**Proteome changes in human MDA-MB-435 melanoma cells treated with CPYPP**

CPYPP is a small-molecule inhibitor of DOCK-family guanine nucleotide exchange factors, best known for blocking DOCK2 activation of Rac. In MDA-MB-435 melanoma cells it triggers paraptosis, a caspase-independent death with extensive cytoplasmic vacuolization, accompanied by reactive oxygen species and endoplasmic reticulum stress. Cells were exposed to 10 µM CPYPP for 24 hours and compared with untreated cells by label-free mass spectrometry of whole-cell protein.

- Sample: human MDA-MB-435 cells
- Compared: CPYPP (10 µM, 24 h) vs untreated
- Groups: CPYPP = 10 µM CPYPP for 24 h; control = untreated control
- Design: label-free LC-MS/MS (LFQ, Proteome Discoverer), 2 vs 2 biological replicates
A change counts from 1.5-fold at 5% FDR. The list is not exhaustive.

Of 1861 proteins compared, 233 were higher and 223 lower in “CPYPP” than in “control”.

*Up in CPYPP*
- HMOX1	330-fold, 2/2 agree
- HSPA1	160-fold, 2/2 agree
- SQSTM1	54-fold, 2/2 agree
- HERPUD1	37-fold, 2/2 agree
- MMP3	28-fold, 2/2 agree
- DNAJB1	13-fold, 2/2 agree
- SLC3A2	12-fold, 2/2 agree
- CCN1	11-fold, 2/2 agree
- RPS27A/UBC	6.4-fold, 2/2 agree
- RPLP2	6.3-fold, 2/2 agree
- ATP6V0A1	4.9-fold, 2/2 agree
- ADAM17	4.6-fold, 2/2 agree
- TK1	4.2-fold, 2/2 agree
- SMG9	3.9-fold, 2/2 agree
- NIFK	3.9-fold, 2/2 agree
- TNC	3.5-fold, 2/2 agree
- HSPH1	3.5-fold, 2/2 agree
- AAR2	3.4-fold, 2/2 agree
- COPG1	3.4-fold, 2/2 agree
- COIL	3.2-fold, 2/2 agree
- MYO1E	3.1-fold, 2/2 agree
- GNL3L	3.1-fold, 2/2 agree
- DNAJA1	3.1-fold, 2/2 agree
- HSPB1	3.1-fold, 2/2 agree
- LMAN1	3-fold, 2/2 agree
- FAR1	3-fold, 2/2 agree
- KLC1	3-fold, 2/2 agree
- RBM12B	2.9-fold, 2/2 agree
- ADSS2	2.9-fold, 2/2 agree
- NMD3	2.8-fold, 2/2 agree
- DNTTIP2	2.8-fold, 2/2 agree
- DNAJB6	2.8-fold, 2/2 agree
- HSP90AA1	2.8-fold, 2/2 agree
- HGS	2.8-fold, 2/2 agree
- HSPA8	2.7-fold, 2/2 agree
- FNDC3B	2.6-fold, 2/2 agree
- GNL2	2.6-fold, 2/2 agree
- VPS16	2.6-fold, 2/2 agree
- TOMM22	2.6-fold, 2/2 agree
- INCENP	2.5-fold, 2/2 agree
- TRMT112	2.5-fold, 2/2 agree
- LYN	2.5-fold, 2/2 agree
- RIN1	2.5-fold, 2/2 agree
- KDM2A	2.5-fold, 2/2 agree
- IPO4	2.5-fold, 2/2 agree
- ASNS	2.5-fold, 2/2 agree
- PSMD14	2.4-fold, 2/2 agree
- DNAJC7	2.4-fold, 2/2 agree
- RAB18	2.4-fold, 2/2 agree
- ARMCX3	2.4-fold, 2/2 agree
- UNC45A	2.4-fold, 2/2 agree
- SUPT6H	2.3-fold, 2/2 agree
- UFD1	2.3-fold, 2/2 agree
- PDLIM4	2.3-fold, 2/2 agree
- ARPC4	2.3-fold, 2/2 agree
- KIF2A	2.2-fold, 2/2 agree
- RPL18A	2.2-fold, 2/2 agree
- ANLN	2.2-fold, 2/2 agree
- PAXBP1	2.2-fold, 2/2 agree
- GFPT1	2.2-fold, 2/2 agree
- RACK1	2.2-fold, 2/2 agree
- CSNK1A1	2.2-fold, 2/2 agree
- GLA	2.2-fold, 2/2 agree
- TSG101	2.2-fold, 2/2 agree
- BSG	2.1-fold, 2/2 agree
- UBE4A	2.1-fold, 2/2 agree
- SEC23A	2.1-fold, 2/2 agree
- DOCK10	2.1-fold, 2/2 agree
- WARS1	2.1-fold, 2/2 agree
- AP3B1	2.1-fold, 2/2 agree
- SON	2.1-fold, 2/2 agree
- ABCF2	2-fold, 2/2 agree
- CACYBP	2-fold, 2/2 agree
- PFKM	2-fold, 2/2 agree
- HSPA4L	2-fold, 2/2 agree
- CHORDC1	2-fold, 2/2 agree
- PITPNB/PITPNA	2-fold, 2/2 agree
- FTH1	2-fold, 2/2 agree
- RAB2A	2-fold, 2/2 agree
- ZC3HAV1	2-fold, 2/2 agree
- ATP6V1A	2-fold, 2/2 agree
- KPNA2	2-fold, 2/2 agree
- SDAD1	2-fold, 2/2 agree
- GTPBP4	2-fold, 2/2 agree
- DDX6	2-fold, 2/2 agree
- PRPF31	2-fold, 2/2 agree
- DHX33	2-fold, 2/2 agree
- NXF1	2-fold, 2/2 agree
- NPLOC4	2-fold, 2/2 agree
- PSMA6	2-fold, 2/2 agree
- PHGDH	2-fold, 2/2 agree
- CKAP5	1.9-fold, 2/2 agree
- SLU7	1.9-fold, 2/2 agree
- PTPN23	1.9-fold, 2/2 agree
- DDX24	1.9-fold, 2/2 agree
- ILK	1.9-fold, 2/2 agree
- MRPL1	1.9-fold, 2/2 agree
- RRP15	1.9-fold, 2/2 agree
- PSMD3	1.9-fold, 2/2 agree
- STIP1	1.9-fold, 2/2 agree
- HIBCH	1.9-fold, 2/2 agree
- DSTN	1.9-fold, 2/2 agree
- FN1	1.9-fold, 2/2 agree
- DYNC1H1	1.8-fold, 2/2 agree
- PRDX3	1.8-fold, 2/2 agree
- LDLR	1.8-fold, 2/2 agree
- NPTN	1.8-fold, 2/2 agree
- PNO1	1.8-fold, 2/2 agree
- FHL2	1.8-fold, 2/2 agree
- HSP90Bf	1.8-fold, 2/2 agree
- HSP90AB1/HSP90AB3P	1.8-fold, 2/2 agree
- CBLL1	1.8-fold, 2/2 agree
- GNB2/GNB4	1.8-fold, 2/2 agree
- GNA13	1.8-fold, 2/2 agree
- AP1M1/AP1M2	1.8-fold, 2/2 agree
- FNDC3A	1.8-fold, 2/2 agree
- FDFT1	1.8-fold, 2/2 agree
- RABL3	1.8-fold, 2/2 agree
- TRIP12	1.8-fold, 2/2 agree
- GNE	1.8-fold, 2/2 agree
- DDX27	1.8-fold, 2/2 agree
- MYO1B	1.7-fold, 2/2 agree
- FKBP4	1.7-fold, 2/2 agree
- EMC3	1.7-fold, 2/2 agree
- ICAM1	1.7-fold, 2/2 agree
- NF2	1.7-fold, 2/2 agree
- SEC31A	1.7-fold, 2/2 agree
- PIK3C2A	1.7-fold, 2/2 agree
- GFM2	1.7-fold, 2/2 agree
- NOL11	1.7-fold, 2/2 agree
- PSMD2	1.7-fold, 2/2 agree
- BAZ2A	1.7-fold, 2/2 agree
- MMP14	1.7-fold, 2/2 agree
- TFIP11	1.7-fold, 2/2 agree
- SH3BP4	1.7-fold, 2/2 agree
- DDX56	1.7-fold, 2/2 agree
- VCPIP1	1.7-fold, 2/2 agree
- MLF2	1.7-fold, 2/2 agree
- ETF1	1.7-fold, 2/2 agree
- CCDC86	1.7-fold, 2/2 agree
- PSMC2	1.7-fold, 2/2 agree
- CCDC137	1.7-fold, 2/2 agree
- MORF4L2	1.7-fold, 2/2 agree
- PSMB6	1.7-fold, 2/2 agree
- AHCTF1	1.7-fold, 2/2 agree
- MAPK14	1.7-fold, 2/2 agree
- EIF4G1	1.7-fold, 2/2 agree
- COPB1	1.7-fold, 2/2 agree
- PGRMC1	1.7-fold, 2/2 agree
- PSMC1	1.7-fold, 2/2 agree
- PFN1	1.7-fold, 2/2 agree
- CYRIB	1.7-fold, 2/2 agree
- CSNK2A1/CSNK2A3	1.7-fold, 2/2 agree
- DHX8	1.7-fold, 2/2 agree
- CDC73	1.7-fold, 2/2 agree
- GTF3C3	1.7-fold, 2/2 agree
- KPNB1	1.7-fold, 2/2 agree
- EIF3F	1.6-fold, 2/2 agree
- PLRG1	1.6-fold, 2/2 agree
- EIF5	1.6-fold, 2/2 agree
- TAOK1/TAOK3	1.6-fold, 2/2 agree
- PELO	1.6-fold, 2/2 agree
- TNPO1	1.6-fold, 2/2 agree
- GSTP1	1.6-fold, 2/2 agree
- GCN1	1.6-fold, 2/2 agree
- RAB3GAP2	1.6-fold, 2/2 agree
- FLNB	1.6-fold, 2/2 agree
- MYLK	1.6-fold, 2/2 agree
- PSMA3	1.6-fold, 2/2 agree
- NES	1.6-fold, 2/2 agree
- TMEM214	1.6-fold, 2/2 agree
- CGAS	1.6-fold, 2/2 agree
- RAB7A	1.6-fold, 2/2 agree
- RALA	1.6-fold, 2/2 agree
- TPX2	1.6-fold, 2/2 agree
- ATP6V0D1	1.6-fold, 2/2 agree
- EIF2S2	1.6-fold, 2/2 agree
- GNAS	1.6-fold, 2/2 agree
- NCSTN	1.6-fold, 2/2 agree
- PVR	1.6-fold, 2/2 agree
- RBM19	1.6-fold, 2/2 agree
- POLR2C	1.6-fold, 2/2 agree
- KPNA3	1.6-fold, 2/2 agree
- TARS1	1.6-fold, 2/2 agree
- RAC1/RAC3	1.6-fold, 2/2 agree
- EIF6	1.6-fold, 2/2 agree
- RCL1	1.6-fold, 2/2 agree
- EIF3D	1.6-fold, 2/2 agree
- PSMD12	1.6-fold, 2/2 agree
- NPEPPS	1.6-fold, 2/2 agree
- MAGED2	1.6-fold, 2/2 agree
- ALDH1L2	1.6-fold, 2/2 agree
- PAF1	1.6-fold, 2/2 agree
- MSN	1.6-fold, 2/2 agree
- GNL3	1.6-fold, 2/2 agree
- GBE1	1.6-fold, 2/2 agree
- PDK3	1.6-fold, 2/2 agree
- GSR	1.6-fold, 2/2 agree
- HK2	1.5-fold, 2/2 agree
- CTPS1	1.5-fold, 2/2 agree
- ACSL3	1.5-fold, 2/2 agree
- GHDC	1.5-fold, 2/2 agree
- RIF1	1.5-fold, 2/2 agree
- XPO1	1.5-fold, 2/2 agree
- VCP	1.5-fold, 2/2 agree
- RAB1A	1.5-fold, 2/2 agree
- UTP18	1.5-fold, 2/2 agree
- ATP5MG	1.5-fold, 2/2 agree
- ATL2	1.5-fold, 2/2 agree
- NOP2	1.5-fold, 2/2 agree
- NOP14	1.5-fold, 2/2 agree
- ST13/ST13P4	1.5-fold, 2/2 agree
- TOR1AIP1	1.5-fold, 2/2 agree
- PALS2	1.5-fold, 2/2 agree
- IGF2BP2	1.5-fold, 2/2 agree
- TOP1	1.5-fold, 2/2 agree
- KMT2A	1.5-fold, 2/2 agree
- DRG1	1.5-fold, 2/2 agree
- RNF40	1.5-fold, 2/2 agree

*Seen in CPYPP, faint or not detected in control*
- BAG3	2/2 replicates
- TRIP11	2/2 replicates
- MAGED1	2/2 replicates
- ALAS1	2/2 replicates
- CIP2A	2/2 replicates
- CENPF	2/2 replicates
- WBP2	2/2 replicates
- HIP1R	2/2 replicates
- PSMB2	2/2 replicates
- LARP4B	2/2 replicates
- PPID	2/2 replicates
- AMOTL2	2/2 replicates
- CKAP2	2/2 replicates
- EIF5B	2/2 replicates

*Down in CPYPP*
- PYCR2	12-fold, 2/2 agree
- TXNL1	6.3-fold, 2/2 agree
- PSPC1	4.9-fold, 2/2 agree
- NACA	4.7-fold, 2/2 agree
- SMPD1	4.1-fold, 2/2 agree
- HNRNPLL	3.8-fold, 2/2 agree
- PARN	3.8-fold, 2/2 agree
- SORT1	3.6-fold, 2/2 agree
- SRSF4	3.5-fold, 2/2 agree
- RAVER1	3.4-fold, 2/2 agree
- GLB1	3.4-fold, 2/2 agree
- CALU	3.2-fold, 2/2 agree
- NAGA	3.2-fold, 2/2 agree
- EWSR1	3.1-fold, 2/2 agree
- GLG1	3.1-fold, 2/2 agree
- AXL	3.1-fold, 2/2 agree
- ZC3HC1	3-fold, 2/2 agree
- SLC26A2	3-fold, 2/2 agree
- ATP2C1	3-fold, 2/2 agree
- DIS3	2.9-fold, 2/2 agree
- PSAP	2.8-fold, 2/2 agree
- HDGF	2.8-fold, 2/2 agree
- SLC12A9	2.8-fold, 2/2 agree
- OXA1L	2.7-fold, 2/2 agree
- NELFA	2.7-fold, 2/2 agree
- FEN1	2.6-fold, 2/2 agree
- TGOLN2	2.6-fold, 2/2 agree
- FKBP10	2.5-fold, 2/2 agree
- ERAP1	2.5-fold, 2/2 agree
- PRKCSH	2.5-fold, 2/2 agree
- POGLUT3	2.5-fold, 2/2 agree
- FANCD2	2.5-fold, 2/2 agree
- MSH2	2.4-fold, 2/2 agree
- EIF4B	2.4-fold, 2/2 agree
- CPSF6	2.4-fold, 2/2 agree
- IK	2.4-fold, 2/2 agree
- PTGES2	2.4-fold, 2/2 agree
- PPIB	2.4-fold, 2/2 agree
- TBL1XR1	2.4-fold, 2/2 agree
- OGFR	2.3-fold, 2/2 agree
- PCNA	2.3-fold, 2/2 agree
- TXNDC5	2.3-fold, 2/2 agree
- GLIPR1	2.3-fold, 2/2 agree
- PLOD1	2.3-fold, 2/2 agree
- KHSRP	2.3-fold, 2/2 agree
- DNMT1	2.3-fold, 2/2 agree
- ENG	2.2-fold, 2/2 agree
- POGLUT1	2.2-fold, 2/2 agree
- MMP1	2.2-fold, 2/2 agree
- CIRBP	2.2-fold, 2/2 agree
- ENDOG	2.2-fold, 2/2 agree
- ILVBL	2.2-fold, 2/2 agree
- TARDBP	2.2-fold, 2/2 agree
- GOLM1	2.2-fold, 2/2 agree
- PNKD	2.2-fold, 2/2 agree
- PLOD3	2.2-fold, 2/2 agree
- OAT	2.2-fold, 2/2 agree
- SAE1	2.1-fold, 2/2 agree
- PSME3IP1	2.1-fold, 2/2 agree
- POFUT1	2.1-fold, 2/2 agree
- PYCR1	2.1-fold, 2/2 agree
- TKFC	2.1-fold, 2/2 agree
- PPM1G	2.1-fold, 2/2 agree
- SRRM1	2.1-fold, 2/2 agree
- CTSZ	2.1-fold, 2/2 agree
- NELFE	2.1-fold, 2/2 agree
- PREP	2.1-fold, 2/2 agree
- TP53	2.1-fold, 2/2 agree
- HEATR3	2.1-fold, 2/2 agree
- TIMMDC1	2.1-fold, 2/2 agree
- POLD1	2.1-fold, 2/2 agree
- CNBP	2.1-fold, 2/2 agree
- LUC7L2/FMC1	2.1-fold, 2/2 agree
- GOLIM4	2.1-fold, 2/2 agree
- MSH6	2.1-fold, 2/2 agree
- SLC35B2	2-fold, 2/2 agree
- SAMHD1	2-fold, 2/2 agree
- P4HA1	2-fold, 2/2 agree
- HNRNPA0	2-fold, 2/2 agree
- PRP4K	2-fold, 2/2 agree
- LAS1L	2-fold, 2/2 agree
- ITGA6	2-fold, 2/2 agree
- SEPHS1	2-fold, 2/2 agree
- THUMPD1	2-fold, 2/2 agree
- THOP1	2-fold, 2/2 agree
- TAP1	2-fold, 2/2 agree
- LRPAP1	1.9-fold, 2/2 agree
- RBM3	1.9-fold, 2/2 agree
- PDIA4	1.9-fold, 2/2 agree
- NRP1	1.9-fold, 2/2 agree
- PTBP1	1.9-fold, 2/2 agree
- TEX264	1.9-fold, 2/2 agree
- ADAR	1.9-fold, 2/2 agree
- GTF2F1	1.9-fold, 2/2 agree
- SARS2	1.9-fold, 2/2 agree
- ITGB5	1.9-fold, 2/2 agree
- POLG	1.9-fold, 2/2 agree
- CTSA	1.8-fold, 2/2 agree
- DPP7	1.8-fold, 2/2 agree
- ZNF207	1.8-fold, 2/2 agree
- HNRNPA1	1.8-fold, 2/2 agree
- HYOU1	1.8-fold, 2/2 agree
- ERO1A	1.8-fold, 2/2 agree
- ADAM10	1.8-fold, 2/2 agree
- PDIA6	1.8-fold, 2/2 agree
- RPP38	1.8-fold, 2/2 agree
- POLDIP2	1.8-fold, 2/2 agree
- HNRNPD	1.8-fold, 2/2 agree
- TMEM109	1.8-fold, 2/2 agree
- PSME3	1.8-fold, 2/2 agree
- BCAM	1.8-fold, 2/2 agree
- OCIAD2	1.8-fold, 2/2 agree
- DNAJC10	1.8-fold, 2/2 agree
- TMEM165	1.8-fold, 2/2 agree
- RNASEH2A	1.8-fold, 2/2 agree
- ANXA11	1.8-fold, 2/2 agree
- NFS1	1.8-fold, 2/2 agree
- NUP54	1.8-fold, 2/2 agree
- HNRNPUL1	1.8-fold, 2/2 agree
- LPCAT2	1.8-fold, 2/2 agree
- PIGT	1.7-fold, 2/2 agree
- UBA2	1.7-fold, 2/2 agree
- THNSL1	1.7-fold, 2/2 agree
- MRPS2	1.7-fold, 2/2 agree
- PABPN1	1.7-fold, 2/2 agree
- ERP29	1.7-fold, 2/2 agree
- SMARCA1	1.7-fold, 2/2 agree
- H1-3	1.7-fold, 2/2 agree
- RACGAP1	1.7-fold, 2/2 agree
- MRPS5	1.7-fold, 2/2 agree
- AGA	1.7-fold, 2/2 agree
- CTSD	1.7-fold, 2/2 agree
- EIF3L	1.7-fold, 2/2 agree
- ATP5ME	1.7-fold, 2/2 agree
- GTF2F2	1.7-fold, 2/2 agree
- VARS2	1.7-fold, 2/2 agree
- COLGALT1	1.7-fold, 2/2 agree
- ITPRID2	1.7-fold, 2/2 agree
- GPKOW	1.7-fold, 2/2 agree
- MCM6	1.7-fold, 2/2 agree
- APEX1	1.7-fold, 2/2 agree
- GALNT2	1.7-fold, 2/2 agree
- UGGT1	1.7-fold, 2/2 agree
- HCCS	1.7-fold, 2/2 agree
- ADGRE5	1.7-fold, 2/2 agree
- MRPS18B	1.7-fold, 2/2 agree
- ERLIN2	1.7-fold, 2/2 agree
- PPIL1	1.7-fold, 2/2 agree
- ERAP2	1.7-fold, 2/2 agree
- HNRNPA2B1	1.7-fold, 2/2 agree
- CTTN	1.7-fold, 2/2 agree
- HMGB1	1.7-fold, 2/2 agree
- SNAP29	1.7-fold, 2/2 agree
- P4HB	1.6-fold, 2/2 agree
- INF2	1.6-fold, 2/2 agree
- PLBD2	1.6-fold, 2/2 agree
- KHDRBS1	1.6-fold, 2/2 agree
- ERP44	1.6-fold, 2/2 agree
- CALR	1.6-fold, 2/2 agree
- NDUFS1	1.6-fold, 2/2 agree
- ATP6AP1	1.6-fold, 2/2 agree
- CD109	1.6-fold, 2/2 agree
- PTMA	1.6-fold, 2/2 agree
- MCM4	1.6-fold, 2/2 agree
- SSB	1.6-fold, 2/2 agree
- ASPH	1.6-fold, 2/2 agree
- PPT1	1.6-fold, 2/2 agree
- RBMX/RBMXL1	1.6-fold, 2/2 agree
- SSR1	1.6-fold, 2/2 agree
- ZC3H4	1.6-fold, 2/2 agree
- PDIA3	1.6-fold, 2/2 agree
- TCEA1	1.6-fold, 2/2 agree
- H1-2	1.6-fold, 2/2 agree
- CWC15	1.6-fold, 2/2 agree
- MCM2	1.6-fold, 2/2 agree
- CCAR2	1.6-fold, 2/2 agree
- MCM3	1.6-fold, 2/2 agree
- MAGT1	1.6-fold, 2/2 agree
- DCPS	1.6-fold, 2/2 agree
- MRPS30	1.6-fold, 2/2 agree
- CELF1	1.6-fold, 2/2 agree
- GPNMB	1.6-fold, 2/2 agree
- HNRNPF	1.6-fold, 2/2 agree
- RCC1	1.6-fold, 2/2 agree
- NDUFA10	1.6-fold, 2/2 agree
- KIF4A	1.5-fold, 2/2 agree
- WFS1	1.5-fold, 2/2 agree
- CLPTM1	1.5-fold, 2/2 agree
- SPCS2	1.5-fold, 2/2 agree
- NHERF1	1.5-fold, 2/2 agree
- ATP6AP2	1.5-fold, 2/2 agree
- HNRNPUL2	1.5-fold, 2/2 agree
- AK2	1.5-fold, 2/2 agree
- HSP90B1	1.5-fold, 2/2 agree
- ELAC2	1.5-fold, 2/2 agree
- ESYT2	1.5-fold, 2/2 agree
- NCL	1.5-fold, 2/2 agree
- GNS	1.5-fold, 2/2 agree
- REPIN1	1.5-fold, 2/2 agree
- HNRNPH1	1.5-fold, 2/2 agree
- AK4	1.5-fold, 2/2 agree
- HNRNPM	1.5-fold, 2/2 agree
- MAN1B1	1.5-fold, 2/2 agree
- CUL4B	1.5-fold, 2/2 agree
- SNRNP40	1.5-fold, 2/2 agree
- HNRNPK	1.5-fold, 2/2 agree
- APMAP	1.5-fold, 2/2 agree
- FDXR	1.5-fold, 2/2 agree
- LAMB1	1.5-fold, 2/2 agree
- SRSF3	1.5-fold, 2/2 agree
- FUBP1	1.5-fold, 2/2 agree
- CAT	1.5-fold, 2/2 agree
- GTF2I	1.5-fold, 2/2 agree

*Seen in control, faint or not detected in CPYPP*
- ZC3H18	2/2 replicates
- CAPN5	2/2 replicates
- FKBP9	2/2 replicates
- NASP	2/2 replicates
- PLD3	2/2 replicates
- ERCC5	2/2 replicates
- FOXRED1	2/2 replicates
- YBX3	2/2 replicates
- COG1	2/2 replicates
- CYP27A1	2/2 replicates

The largest increases form a coherent stress response: heme oxygenase 1 for oxidative stress, the inducible HSP70 with its co-chaperones DNAJB1, HSPH1, HSPB1 and BAG3, the autophagy adaptor SQSTM1, and the ER-stress protein HERPUD1. Several lysosomal proteins, including beta-galactosidase, prosaposin, CTSA and PPT1, are lower after treatment. Because the cells are committed to dying at this point, some changes may reflect secondary damage rather than direct effects of the drug.